Schizosaccharomyces pombe Protein vip1 (vip1) [P87216]

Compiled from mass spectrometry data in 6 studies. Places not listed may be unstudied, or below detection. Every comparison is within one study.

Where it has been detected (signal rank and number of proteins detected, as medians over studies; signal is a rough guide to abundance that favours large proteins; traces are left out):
cultured cells  #130 of 1800 (4 studies, 79 to 170)

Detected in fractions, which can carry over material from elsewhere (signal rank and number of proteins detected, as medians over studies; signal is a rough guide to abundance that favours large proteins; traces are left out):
cultured cells, culture medium  #49 of 2800 (1 study)

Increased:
phosphate-free medium for 4 h vs before starvation — Schizosaccharomyces pombe whole-cell lysates — 1.6×
phosphate-free medium for 8 h vs before starvation — Schizosaccharomyces pombe whole-cell lysates — 2.2×
phosphate-free medium for 12 h vs before starvation — Schizosaccharomyces pombe whole-cell lysates — 2.4×
phosphate-free medium for 24 h vs before starvation — Schizosaccharomyces pombe whole-cell lysates — 2.7×